Innexin inx7 (Inx7), Drosophila melanogaster

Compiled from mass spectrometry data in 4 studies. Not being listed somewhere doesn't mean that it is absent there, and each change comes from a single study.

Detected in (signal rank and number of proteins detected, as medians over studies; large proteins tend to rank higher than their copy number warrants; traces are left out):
* midgut [no. 1400 of 2400 (1 study)]
* larva [no. 3000 of 5100 (2 studies)]
* prepupa [no. 4800 of 6900 (1 study)]

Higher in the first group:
* POLγ exonuclease-deficient mtDNA mutator vs tamas wild-type control — fat body of third instar Drosophila melanogaster larvae — 7.7x (n=4)
* Lsp2 knockdown vs control — Drosophila melanogaster prepupae — 8.3x (n=6)

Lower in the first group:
* P. entomophila infection (16 h) vs uninfected — dissected guts of adult female Drosophila melanogaster — 4.8x (n=5)
* 0 h RPF vs -4 h RPF — midguts of w1118 Drosophila melanogaster animals — 1.5x (n=4)